Title: Qprt – Nicotinate-nucleotide pyrophosphorylase [carboxylating] in Mus musculus

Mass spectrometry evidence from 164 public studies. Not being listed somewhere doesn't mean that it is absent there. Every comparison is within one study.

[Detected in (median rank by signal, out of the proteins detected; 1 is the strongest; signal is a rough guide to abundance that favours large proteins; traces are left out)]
• liver — no. 450 of 4300 (99 studies, middle half 320 to 700)
• kidney — no. 950 of 5100 (27 studies, middle half 800 to 1200)
• kidney cortex — no. 540 of 1700 (1 study)
• primary hepatocytes — no. 960 of 4900 (2 studies, 440 to 1500)
• urine — no. 630 of 2000 (1 study)
• hepatocytes — no. 1200 of 5300 (4 studies, 650 to 1800)
• reprogrammed hepatocytes — no. 1000 of 3800 (1 study)
• kidney (Mus musculus with Mouse kidney parvovirus) — no. 870 of 2100 (1 study)
• embryo — no. 1500 of 5700 (1 study)
• retinal progenitor cells — no. 1500 of 4700 (1 study)
• cerebrospinal fluid — no. 1000 of 2200 (3 studies, 980 to 1500)
• pluripotent stem cells — no. 1900 of 7000 (1 study)
• fetal liver HSPCs — no. 1600 of 3800 (1 study)
• kidney tubules — no. 2200 of 6100 (2 studies, 1800 to 2600)
• quadriceps muscle — no. 2000 of 4000 (1 study)
• J774A.1 cells — no. 2400 of 5900 (1 study)
• neural stem cells — no. 1900 of 3400 (1 study)
• sciatic nerve — no. 2900 of 6700 (4 studies, 2100 to 4300)
• head — no. 2800 of 5800 (1 study)
• embryonic stem cells — no. 3300 of 7200 (7 studies, 1600 to 3800)
• glomerulus — no. 2800 of 5100 (2 studies, 2300 to 3300)
• muscle — no. 2400 of 3500 (1 study)
• epididymal white adipose tissue — no. 3400 of 6700 (2 studies, 2400 to 4300)
• visceral adipose tissue — no. 3300 of 6400 (2 studies, 2700 to 3900)
• splenic red pulp macrophages — no. 3400 of 6400 (1 study)
• subcutaneous adipose tissue — no. 4100 of 8700 (1 study)
• pancreatic epithelial cells — no. 3200 of 5400 (1 study)
• spermatogonia — no. 3800 of 7300 (1 study)
• somites — no. 4000 of 7800 (1 study)
• cardiac outflow tract — no. 3600 of 6200 (1 study)
• spleen — no. 4200 of 8400 (2 studies, 3100 to 5300)
• gastruloids — no. 3600 of 5500 (1 study)
• posterior presomitic mesoderm — no. 4400 of 7400 (1 study)
• subcutaneous white adipose tissue — no. 4400 of 6900 (2 studies, 3500 to 5200)
• liver sinusoidal endothelial cells — no. 4400 of 6500 (1 study)
• anterior presomitic mesoderm — no. 4900 of 7500 (1 study)
• dorsal root ganglion — no. 5500 of 8800 (2 studies, 4800 to 6100)
• brown adipose tissue — no. 5300 of 7900 (1 study)

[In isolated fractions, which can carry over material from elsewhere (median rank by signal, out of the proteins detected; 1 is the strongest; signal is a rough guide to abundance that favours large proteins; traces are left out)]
• liver, extracellular vesicles — no. 75 of 1400 (1 study)
• liver, membranes — no. 250 of 3500 (1 study)
• liver, cytoplasm — no. 380 of 6600 (1 study)
• liver, post-nuclear supernatant — no. 310 of 3800 (1 study)
• hepatocytes, culture medium — no. 220 of 1400 (1 study)
• primary hepatocytes, culture medium — no. 480 of 2900 (1 study)

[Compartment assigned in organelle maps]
• cytosol — kidney, liver
• cytoplasm — liver

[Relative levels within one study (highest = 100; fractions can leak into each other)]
• liver 100, kidney 32, brain 9
• kidney 100
• liver 100, kidney 26, brain 11
• liver 100, kidney 83, brain 3
• sciatic nerve 100, dorsal root ganglion 39, paw skin 35, dorsal spinal cord 17

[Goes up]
• 72 h of epiblast-like cell induction vs untreated — mouse embryonic stem cells (E14TG2a) differentiated towards epiblast-like cells — 1.8× (n=4)
• epiblast-like cells (48 h differentiation) vs naive embryonic stem cells, both wild type — epiblast-like cells differentiated for 48 h from mouse J1 embryonic stem cells vs naive mouse J1 embryonic stem cells cultured in 2i/LIF — 1.9× (n=3)
• 48 h vs 0 h — mouse embryonic stem cell-derived gastruloids — 1.6× (n=3)
• Fbxl4 knockout vs wild type — liver of 1-year-old mice — 1.5× (n=3)
• 4 weeks vs 1 week of age — spleen of C57BL/6J mice — 1.9× (n=10)

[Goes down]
• serum/LIF steady state vs 2iL ground state — mouse E14Tg2a embryonic stem cells — 2.3× (n=3)
• 2iL to serum/LIF for 3 days vs 2iL — mouse E14Tg2a embryonic stem cells — 2.6× (n=3)
• 2iL to serum/LIF for 7 days vs 2iL — mouse E14Tg2a embryonic stem cells — 2.3× (n=3)
• unilateral ureteral obstruction vs sham operation — kidney of adult mice — 5.4× (n=5)
• liver-specific Lonp1 knockout vs wild type — liver of mice — 1.9× (n=3)

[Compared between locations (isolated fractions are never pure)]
• kidney vs brain — Mus musculus — 3.5× higher (n=2)
• kidney vs brain — Mus musculus — 2.3× higher (n=2)
• kidney vs liver, ZT4 — Mus musculus nuclear extract — 2.6× lower (n=3)
• kidney vs liver, ZT7 — Mus musculus nuclear extract — 2.1× lower (n=3)
• kidney vs liver, ZT10 — Mus musculus nuclear extract — 2.3× lower (n=3)
• lobule layer 8 vs lobule layer 1 — hepatocytes sorted by CD73 and E-cadherin from mouse liver — 2× higher (n=5)
• liver vs brain — Mus musculus — 11× higher (n=2)
• liver vs brain — Mus musculus — 8.7× higher (n=2)
• lung vs kidney — Mus musculus — quantified only in kidney (n=3)
• lung vs liver, ZT7 — Mus musculus nuclear extract — quantified only in Liver ZT7 (n=3)
• lung vs liver, ZT10 — Mus musculus nuclear extract — quantified only in Liver ZT10 (n=3)

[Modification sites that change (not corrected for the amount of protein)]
• T291 phosphorylation (Q91X91): long-acting glucagon analogue vs vehicle, chow diet — liver of mice — 2.5× lower (n=4)